Title: VPS53, Vacuolar protein sorting-associated protein 53 homolog in Gallus gallus [Q5ZLD7]

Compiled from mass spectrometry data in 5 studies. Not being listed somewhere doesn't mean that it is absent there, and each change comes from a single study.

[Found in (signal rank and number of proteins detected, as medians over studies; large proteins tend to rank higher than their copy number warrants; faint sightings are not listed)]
- brain: rank 1000 of 6300 (1 study)
- DT40 cells: rank 2100 of 5100 (2 studies, 1600 to 2600)
- midbrain: rank 3600 of 5800 (1 study)
- liver: rank 3700 of 5300 (1 study)